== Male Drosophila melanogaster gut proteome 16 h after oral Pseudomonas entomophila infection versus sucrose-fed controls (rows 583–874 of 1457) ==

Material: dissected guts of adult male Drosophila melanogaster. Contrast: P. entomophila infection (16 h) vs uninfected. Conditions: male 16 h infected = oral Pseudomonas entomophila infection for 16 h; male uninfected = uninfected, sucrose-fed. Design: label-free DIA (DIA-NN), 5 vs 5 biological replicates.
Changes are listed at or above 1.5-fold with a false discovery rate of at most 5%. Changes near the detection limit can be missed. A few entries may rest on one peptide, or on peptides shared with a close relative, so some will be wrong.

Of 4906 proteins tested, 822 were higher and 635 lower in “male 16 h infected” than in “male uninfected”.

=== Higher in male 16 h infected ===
Gene	Description	Factor	Same direction in
Sumo	Small ubiquitin-related modifier	2.2×	5/5
Dmel\CG9259	IP12580p1	2.2×	5/5
Spn42Dc	Serpin 42Dc, isoform A	2.2×	5/5
Dmel\CG5577	GH10306p	2.2×	5/5
TyrRS	Tyrosine--tRNA ligase	2.2×	5/5
Coq5	2-methoxy-6-polyprenyl-1,4-benzoquinol methylase, mitochondrial	2.2×	5/5
ORE-8	GH20226p	2.2×	5/5
Dmel\CG4594	Enoyl-CoA delta isomerase 1, mitochondrial	2.2×	5/5
Ar5	LD24679p	2.2×	5/5
Ldh	L-lactate dehydrogenase	2.2×	5/5
Vha68-2	V-type proton ATPase catalytic subunit A isoform 2	2.2×	5/5
DhpD	Guanine deaminase	2.2×	5/5
Mpi	Mannose-6-phosphate isomerase	2.2×	5/5
Pp2A-29B	Serine/threonine-protein phosphatase PP2A 65 kDa regulatory subunit	2.2×	5/5
62D9.a	GH16463p	2.2×	5/5
cher	Filamin-A	2.2×	5/5
SecS	O-phosphoseryl-tRNA(Sec) selenium transferase	2.2×	5/5
cup	Protein cup	2.2×	5/5
Larp4B	La-related protein Larp4B	2.2×	5/5
Tango1	Transport and Golgi organization protein 1	2.2×	5/5
NetA	Netrin-A	2.2×	5/5
Pde8	High affinity cAMP-specific and IBMX-insensitive 3',5'-cyclic phosphodiesterase 8	2.2×	5/5
TTLL12	LD38689p	2.1×	5/5
Nt5a	5'-nucleotidase domain-containing protein 1	2.1×	5/5
mxt	Eukaryotic translation initiation factor 4E-binding protein Mextli	2.1×	5/5
Arc2	Activity-regulated cytoskeleton associated protein 2	2.1×	5/5
Galt	Probable galactose-1-phosphate uridylyltransferase	2.1×	5/5
SerRS-m	Serine--tRNA ligase	2.1×	5/5
Ar1	Aldo-keto reductase 1B	2.1×	5/5
GM130	Golgi matrix protein 130 kD	2.1×	5/5
Shark	Tyrosine-protein kinase Shark	2.1×	5/5
CG9286	Protein BCCIP homolog	2.1×	5/5
Pdhb	Pyruvate dehydrogenase E1 component subunit beta, mitochondrial	2.1×	5/5
scu	3-hydroxyacyl-CoA dehydrogenase type-2	2.1×	5/5
GlyRS	Glycine--tRNA ligase	2.1×	5/5
c(3)G	Crossover suppressor on 3 of Gowen	2.1×	5/5
Karybeta3	FI07923p	2.1×	5/5
Ppcdc	Phosphopantothenoylcysteine decarboxylase	2.1×	4/4
nclb	Periodic tryptophan protein 1 homolog	2.1×	5/5
Dmel\CG3534	Xylulose kinase	2.1×	5/5
Dmel\CG33966	CRAL-TRIO domain-containing protein	2.1×	5/5
Acat1	Acetyl-CoA acetyltransferase 1, isoform A	2.1×	5/5
Gmap	Golgi microtubule-associated protein, isoform D	2.1×	5/5
c12.2	C12.2, isoform B	2.1×	5/5
cN-IIIB	7-methylguanosine phosphate-specific 5'-nucleotidase	2.1×	5/5
scat	Vacuolar protein sorting-associated protein 54	2.1×	5/5
Aldh7A1	Aldehyde dehydrogenase (NAD(+))	2.1×	5/5
mdlc	CG4973 protein	2.1×	5/5
Ar4	LD24696p	2.1×	5/5
Eps-15	Epidermal growth factor receptor pathway substrate clone 15, isoform A	2.1×	5/5
Dmel\CG6830	RE03989p	2.1×	5/5
Dmel\CG17109	N-acyl-aliphatic-L-amino acid amidohydrolase	2.1×	5/5
Rae1	Protein Rae1	2.1×	5/5
Dmel\CG6984	Enoyl-CoA hydratase domain-containing protein 3, mitochondrial	2.1×	5/5
Dmel\CG5290	FI02004p	2.1×	5/5
p38b	Mitogen-activated protein kinase p38b	2×	5/5
Dmel\CG16826	Uncharacterized protein, isoform A	2×	5/5
Dmel\CG1486	Pyridoxal-dependent decarboxylase domain-containing protein 1	2×	5/5
bel	ATP-dependent RNA helicase bel	2×	5/5
Uro	Uricase	2×	5/5
U4-U6-60K	SD09427p	2×	5/5
clone	Large proline-rich protein BAG6	2×	5/5
Miga	Mitoguardin	2×	5/5
cyp33	Peptidyl-prolyl cis-trans isomerase E	2×	5/5
Git	ARF GTPase-activating protein Git	2×	5/5
Dmel\CG5114	Uncharacterized protein, isoform B	2×	5/5
Ddx1	ATP-dependent RNA helicase Ddx1	2×	5/5
r-l	Uridine 5'-monophosphate synthase	2×	5/5
gammaSnap1	Gamma-soluble NSF attachment protein	2×	5/5
Dmel\CG6726	N-acyl-aliphatic-L-amino acid amidohydrolase	2×	5/5
GLS	Glutaminase	2×	5/5
Dmel\CG6569	RE30121p	2×	4/4
alphaSnap	Alpha-soluble NSF attachment protein	2×	5/5
Mco4	Multicopper oxidase 4	2×	5/5
Prp4k	Serine/threonine-protein kinase PRP4 homolog	2×	5/5
Cka	Connector of kinase to AP-1, isoform E	2×	5/5
Hsdl2	Hydroxysteroid dehydrogenase-like protein 2	2×	5/5
Rpt4R	AT06668p	2×	5/5
Pbgs	Delta-aminolevulinic acid dehydratase	2×	5/5
Prosalpha5	Proteasome subunit alpha type-5	2×	5/5
UQCR-C2	AT02348p	2×	5/5
Nup98-96	Nuclear pore complex protein Nup98-Nup96	2×	5/5
Atg7	Ubiquitin-like modifier-activating enzyme ATG7	2×	5/5
Glyctk	Glycerate kinase	2×	5/5
Mcm7	DNA replication licensing factor Mcm7	2×	5/5
mRpS30	GH05406p	2×	5/5
Mtpalpha	Enoyl-CoA hydratase	2×	5/5
TER94	Transitional endoplasmic reticulum ATPase TER94	2×	5/5
Hsc70-3	Endoplasmic reticulum chaperone BiP	2×	5/5
hts	Protein hu-li tai shao	2×	5/5
Dmel\CG10877	LP04613p	2×	5/5
GstE12	Glutathione S transferase E12, isoform A	2×	5/5
Atg5	Autophagy protein 5	2×	5/5
anon-WO0172774.89	Uncharacterized protein, isoform A	2×	5/5
Dmel\CG6733	N-acyl-aliphatic-L-amino acid amidohydrolase	2×	5/5
Hacl	2-hydroxyacyl-CoA lyase	2×	5/5
PAN2	PAN2-PAN3 deadenylation complex catalytic subunit PAN2	2×	5/5
Dmel\CG8199	2-oxoisovalerate dehydrogenase subunit alpha	2×	5/5
Sec23	Protein transport protein SEC23	2×	5/5
Dmel\CG6465	N-acyl-aliphatic-L-amino acid amidohydrolase	2×	5/5
Dmel\CG10550	Uncharacterized protein, isoform B	2×	5/5
rhea	Rhea, isoform B	2×	5/5
blw	ATP synthase subunit alpha, mitochondrial	2×	5/5
DCP1	Decapping protein 1, isoform A	2×	5/5
Enoph	Enolase-phosphatase E1	2×	5/5
CG-6428	Asparaginase	2×	5/5
CkIIbeta	Casein kinase II subunit beta	2×	5/5
Sms	Spermine synthase, isoform D	1.9×	5/5
tank	IP13216p	1.9×	5/5
Drice	Caspase drICE	1.9×	5/5
Ndc1	Nucleoporin Ndc1	1.9×	5/5
GstE3	FI01423p	1.9×	5/5
Hibadh	3-hydroxyisobutyrate dehydrogenase, mitochondrial	1.9×	5/5
clt	Cricklet	1.9×	5/5
pit	Probable ATP-dependent RNA helicase pitchoune	1.9×	5/5
Rpt5	26S proteasome regulatory complex subunit p50	1.9×	5/5
CG11134	Probable methylthioribulose-1-phosphate dehydratase	1.9×	5/5
Dmel\CG17597	Sterol carrier protein 2	1.9×	5/5
CG3107	Presequence protease, mitochondrial	1.9×	5/5
Acat2	Uncharacterized protein	1.9×	5/5
eEF1alpha1	Elongation factor 1-alpha 1	1.9×	5/5
UGP	UTP--glucose-1-phosphate uridylyltransferase	1.9×	5/5
Phb1	Prohibitin 1	1.9×	5/5
l(2)09851	Lethal (2) 09851, isoform A	1.9×	5/5
ND-49	Complex I-49kD	1.9×	5/5
CG18170	Oxoglutarate dehydrogenase (succinyl-transferring)	1.9×	5/5
Tomosyn	Tomosyn, isoform C	1.9×	5/5
Cyp9b1	Cytochrome P450 9b1	1.9×	5/5
Rep	Rab proteins geranylgeranyltransferase component A	1.9×	5/5
Oadh	Probable 2-oxoadipate dehydrogenase complex component E1 homolog	1.9×	5/5

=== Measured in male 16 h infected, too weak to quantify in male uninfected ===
Symbol	Protein	Organism	Replicates detected
Su(var)2-10	Suppressor of variegation 2-10, isoform I	Drosophila melanogaster	5/5
Ssl1	General transcription factor IIH subunit	Drosophila melanogaster	5/5
Rrp42	Ribosomal RNA-processing protein 42	Drosophila melanogaster	5/5
atpC	ATP synthase epsilon chain	Pseudomonas entomophila	4/5
trpB	Tryptophan synthase beta chain	Pseudomonas entomophila	4/5
ihfB	Integration host factor subunit beta	Pseudomonas entomophila	4/5
bs	Serum response factor homolog	Drosophila melanogaster	5/5
hutI	Imidazolonepropionase	Pseudomonas entomophila	4/5
nuoH	NADH-quinone oxidoreductase subunit H	Pseudomonas entomophila	4/5
Dmel\CG31705	BcDNA.GH07269	Drosophila melanogaster	5/5
HDAC4	Histone deacetylase	Drosophila melanogaster	5/5
kri	Krishah, isoform B	Drosophila melanogaster	5/5
rpmE	Large ribosomal subunit protein bL31	Pseudomonas entomophila	4/5
CG11945	Shootin-1	Drosophila melanogaster	5/5
rpoZ	DNA-directed RNA polymerase subunit omega	Pseudomonas entomophila	4/5
Rnmt	mRNA cap guanine-N(7) methyltransferase	Drosophila melanogaster	4/5
pyrB	Aspartate carbamoyltransferase catalytic subunit	Pseudomonas entomophila	4/5
Dmel\CG5376	Uncharacterized protein	Drosophila melanogaster	4/5
Tcs4	Probable tRNA N6-adenosine threonylcarbamoyltransferase, mitochondrial	Drosophila melanogaster	4/5
nuoI	NADH-quinone oxidoreductase subunit I	Pseudomonas entomophila	4/5
rnhA	Ribonuclease H	Pseudomonas entomophila	4/5
simj	Simjang, isoform E	Drosophila melanogaster	4/5
Helz	Helicase with zinc finger, isoform B	Drosophila melanogaster	4/5
elav	Protein elav	Drosophila melanogaster	5/5
Dmel\CG17002	LD41464p	Drosophila melanogaster	5/5
park	E3 ubiquitin-protein ligase parkin	Drosophila melanogaster	4/5
mst	Protein misato	Drosophila melanogaster	4/5
aroK	Shikimate kinase	Pseudomonas entomophila	4/5
pirk	Poor Imd response upon knock-in, isoform A	Drosophila melanogaster	4/5
Mrm2	rRNA methyltransferase 2, mitochondrial	Drosophila melanogaster	4/5
polo	Serine/threonine-protein kinase polo	Drosophila melanogaster	4/5
rnc	Ribonuclease 3	Pseudomonas entomophila	4/5
vito	Nucleolar protein 12	Drosophila melanogaster	5/5

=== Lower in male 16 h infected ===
Gene	Name	Organism	Factor	Same direction in
Acbp5	Acyl-CoA binding protein 5	Drosophila melanogaster	2.5×	5/5
Lamp1	Lysosome-associated membrane glycoprotein 5	Drosophila melanogaster	2.5×	5/5
BEST:GH09876	GH09876p	Drosophila melanogaster	2.4×	5/5
fh	Frataxin homolog, mitochondrial	Drosophila melanogaster	2.4×	2/2
Syb	Synaptobrevin	Drosophila melanogaster	2.4×	5/5
l(3)72Dp	Folate gamma-glutamyl hydrolase	Drosophila melanogaster	2.4×	5/5
klar	Klarsicht protein	Drosophila melanogaster	2.4×	5/5
botv	Exostosin-3	Drosophila melanogaster	2.4×	4/4
slmb	Supernumerary limbs, isoform B	Drosophila melanogaster	2.4×	4/4
Dmel\CG14442	Uncharacterized protein, isoform A	Drosophila melanogaster	2.4×	2/2
Dmel\CG5399	GH25158p	Drosophila melanogaster	2.4×	5/5
Alg12	Dol-P-Man:Man(7)GlcNAc(2)-PP-Dol alpha-1,6-mannosyltransferase	Drosophila melanogaster	2.4×	3/3
dmGlut	Dietary and metabolic glutamate transporter	Drosophila melanogaster	2.4×	5/5
Hacd2	Very-long-chain (3R)-3-hydroxyacyl-CoA dehydratase	Drosophila melanogaster	2.4×	5/5
cu	Nocturnin	Drosophila melanogaster	2.4×	4/4
Dmel\CG8785	GH04538p	Drosophila melanogaster	2.4×	5/5
CG5134	Uncharacterized protein, isoform A	Drosophila melanogaster	2.4×	5/5
pdxB	Erythronate-4-phosphate dehydrogenase	Pseudomonas entomophila	2.4×	4/4
slif	LD37241p	Drosophila melanogaster	2.3×	5/5
ZnT63C	Zinc transporter 63C, isoform F	Drosophila melanogaster	2.3×	5/5
Dmel\CG44014	Uncharacterized protein	Drosophila melanogaster	2.3×	5/5
Dmel\CG3841	Carboxylic ester hydrolase	Drosophila melanogaster	2.3×	5/5
Lerp	Lysosomal enzyme receptor protein, isoform E	Drosophila melanogaster	2.3×	5/5
CNT2	Sodium/nucleoside cotransporter	Drosophila melanogaster	2.3×	5/5
nebu	HL01062p	Drosophila melanogaster	2.3×	5/5
Gprk2	G protein-coupled receptor kinase 2	Drosophila melanogaster	2.3×	5/5
neat	LD38576p	Drosophila melanogaster	2.3×	5/5
MFS14	Putative inorganic phosphate cotransporter	Drosophila melanogaster	2.3×	5/5
Vps37B	LD45836p	Drosophila melanogaster	2.3×	5/5
Dmel\CG2924	LD28546p	Drosophila melanogaster	2.3×	2/2
mt:ND1	NADH-ubiquinone oxidoreductase chain 1	Drosophila melanogaster	2.3×	5/5
mt:ND4	NADH-ubiquinone oxidoreductase chain 4	Drosophila melanogaster	2.3×	3/3
BG:DS00941.15	Uncharacterized protein	Drosophila melanogaster	2.2×	3/3
R5_2R:11947059..11948303	LD33689p	Drosophila melanogaster	2.2×	4/4
REPTOR	Protein CREBRF homolog	Drosophila melanogaster	2.2×	5/5
Stt3A	Dolichyl-diphosphooligosaccharide--protein glycotransferase	Drosophila melanogaster	2.2×	5/5
Srg2	GH19118p	Drosophila melanogaster	2.2×	5/5
Dmel\CG9921	RE16337p	Drosophila melanogaster	2.2×	5/5
Dmel\CG1407	Palmitoyltransferase	Drosophila melanogaster	2.2×	4/4
Cys	Cystatin-like protein	Drosophila melanogaster	2.2×	5/5
drpr	Protein draper	Drosophila melanogaster	2.2×	5/5
AdipoR	Adiponectin receptor protein	Drosophila melanogaster	2.2×	4/4
drn	Doctor no, isoform B	Drosophila melanogaster	2.2×	4/4
Acbp3	Acyl-CoA binding protein 3, isoform A	Drosophila melanogaster	2.2×	5/5
Dmel\CG10912	GH07575p	Drosophila melanogaster	2.2×	5/5
Obp83cd	Odorant-binding protein 83cd	Drosophila melanogaster	2.1×	5/5
Dmel\CG6409	GH07049p	Drosophila melanogaster	2.1×	5/5
Trpml	SD02261p	Drosophila melanogaster	2.1×	5/5
Dmel\CG8237	LD27256p	Drosophila melanogaster	2.1×	5/5
MBD-like	Methyl-CpG binding domain protein-like, isoform C	Drosophila melanogaster	2.1×	4/4
Rab9	small monomeric GTPase	Drosophila melanogaster	2.1×	2/2
ACAT	O-acyltransferase	Drosophila melanogaster	2.1×	5/5
Npc1b	NPC intracellular cholesterol transporter 1 homolog 1b	Drosophila melanogaster	2.1×	5/5
Dmel\CG18744	Arrestin_C domain-containing protein	Drosophila melanogaster	2.1×	5/5
CG15347-RB	LP18071p	Drosophila melanogaster	2.1×	5/5
Cln3	Battenin	Drosophila melanogaster	2.1×	5/5
Dmel\CG3106	GH10201p	Drosophila melanogaster	2.1×	5/5
lbk	Lambik	Drosophila melanogaster	2.1×	3/3
Npc2a	NPC intracellular cholesterol transporter 2 homolog a	Drosophila melanogaster	2.1×	5/5
Dmel\CG16965	MIP16835p1	Drosophila melanogaster	2.1×	5/5
Ctr1B	Copper transport protein	Drosophila melanogaster	2.1×	5/5
cni	Protein cornichon	Drosophila melanogaster	2.1×	5/5
anon-WO0140519.208	LD45181p	Drosophila melanogaster	2.1×	5/5
Acbp1	Acyl-CoA binding protein 1, isoform A	Drosophila melanogaster	2.1×	5/5
ClC-c	Chloride channel protein	Drosophila melanogaster	2.1×	5/5
Ibf2	Insulator binding factor 2	Drosophila melanogaster	2.1×	5/5
Dmel\CG9903	P3 protein	Drosophila melanogaster	2.1×	5/5
Adgf-A	Adenosine deaminase	Drosophila melanogaster	2.1×	5/5
betaGlu	Beta-glucuronidase	Drosophila melanogaster	2.1×	5/5
CG32194	Uncharacterized protein	Drosophila melanogaster	2.1×	3/3
EG:8D8.3	EG:8D8.3 protein	Drosophila melanogaster	2.1×	5/5
Tsp29Fa	Tetraspanin	Drosophila melanogaster	2.1×	5/5
Dmel\CG13325	GH20325p	Drosophila melanogaster	2.1×	5/5
Dmel\CG42371	GH19557p	Drosophila melanogaster	2.1×	5/5
Tsp42Ed	Tetraspanin	Drosophila melanogaster	2.1×	5/5
CtsB	Cathepsin B1, isoform A	Drosophila melanogaster	2.1×	5/5
CG9416-PA	FXNA-like protease	Drosophila melanogaster	2.1×	5/5
Dmel\CG4053	Peptidase S1 domain-containing protein	Drosophila melanogaster	2.1×	3/3
Ptx1	Pituitary homeobox homolog Ptx1	Drosophila melanogaster	2×	2/2
CG33124-PB	Sodium-coupled monocarboxylate transporter 1	Drosophila melanogaster	2×	5/5
Dmel\CG7739	RE36966p	Drosophila melanogaster	2×	4/4
VhaM9.7-b	V-type proton ATPase subunit	Drosophila melanogaster	2×	5/5
Tom6	GEO13367p1	Drosophila melanogaster	2×	5/5
Dmel\CG30269	Uncharacterized protein, isoform A	Drosophila melanogaster	2×	5/5
mRpL33	Large ribosomal subunit protein bL33m	Drosophila melanogaster	2×	5/5
Dmel\CG8726	PX domain-containing protein kinase-like protein	Drosophila melanogaster	2×	4/4
Der-2	Derlin	Drosophila melanogaster	2×	5/5
jim	Jim, isoform F	Drosophila melanogaster	2×	3/3
mRpL36	Ribosomal protein	Drosophila melanogaster	2×	5/5
Cyp4s3	Probable cytochrome P450 4s3	Drosophila melanogaster	2×	3/3
Fuca	Putative alpha-L-fucosidase	Drosophila melanogaster	2×	5/5
dve	Defective proventriculus, isoform A	Drosophila melanogaster	2×	3/3
Dip-C	Dipeptidase C, isoform A	Drosophila melanogaster	2×	5/5
emei	Emei	Drosophila melanogaster	2×	5/5
CREG	Cellular repressor of E1A-stimulated genes, isoform A	Drosophila melanogaster	2×	5/5
pre-mod(mdg4)-K	Pre-mod(Mdg4)-K, isoform A	Drosophila melanogaster	2×	2/2
Timm29	RE03721p	Drosophila melanogaster	2×	3/3
px	Plexus, isoform A	Drosophila melanogaster	2×	5/5
Dmel\CG17930	LP08815p	Drosophila melanogaster	2×	5/5
hiro	Retinoid-inducible serine carboxypeptidase	Drosophila melanogaster	2×	5/5
CG7489	TIL domain-containing protein	Drosophila melanogaster	2×	3/3
Prip	MIP17260p	Drosophila melanogaster	2×	5/5
Ctl2	Choline transporter-like 2	Drosophila melanogaster	2×	5/5
Dmel\CG4957	Transcriptional regulatory protein	Drosophila melanogaster	2×	5/5
Prp16	RNA helicase	Drosophila melanogaster	2×	5/5
Dmel\CG5973	HL01515p	Drosophila melanogaster	2×	5/5
AP-2sigma	AP complex subunit sigma	Drosophila melanogaster	2×	5/5
Inx2	Innexin inx2	Drosophila melanogaster	2×	5/5
RpL29	Large ribosomal subunit protein eL29	Drosophila melanogaster	2×	5/5
Cyp6w1	Probable cytochrome P450 6w1	Drosophila melanogaster	2×	5/5
Ggt-1	Gamma-glutamyl transpeptidase, isoform A	Drosophila melanogaster	2×	5/5
Sph242	Phenoloxidase-activating factor 2	Drosophila melanogaster	2×	5/5
Dmel\CG6329	Protein quiver	Drosophila melanogaster	1.9×	5/5
Alg-2	Apoptosis-linked gene-2	Drosophila melanogaster	1.9×	5/5
BcDNA:RH04491	RH04491p	Drosophila melanogaster	1.9×	5/5
mrva	Lysosomal dipeptide transporter MFSD1	Drosophila melanogaster	1.9×	5/5
Dmel\CG17475	Uncharacterized protein, isoform A	Drosophila melanogaster	1.9×	4/4
pes	Protein peste	Drosophila melanogaster	1.9×	3/3
Dmel\CG33181	Uncharacterized protein, isoform C	Drosophila melanogaster	1.9×	5/5
foxo	Forkhead box protein O	Drosophila melanogaster	1.9×	4/4
Q9VU21	Uncharacterized protein	Drosophila melanogaster	1.9×	5/5
RpL35	60S ribosomal protein L35	Drosophila melanogaster	1.9×	5/5
Sod3	Extracellular superoxide dismutase [Cu-Zn]	Drosophila melanogaster	1.9×	5/5
Dmel\CG42376	GH09380p1	Drosophila melanogaster	1.9×	5/5
Dmel\CG3164	Uncharacterized protein, isoform H	Drosophila melanogaster	1.9×	5/5
RpL34a	60S ribosomal protein L34	Drosophila melanogaster	1.9×	5/5
Rab10	LD39986p	Drosophila melanogaster	1.9×	5/5
fat-spondin	Spondin-1	Drosophila melanogaster	1.9×	5/5
Ect3	Beta-galactosidase	Drosophila melanogaster	1.9×	5/5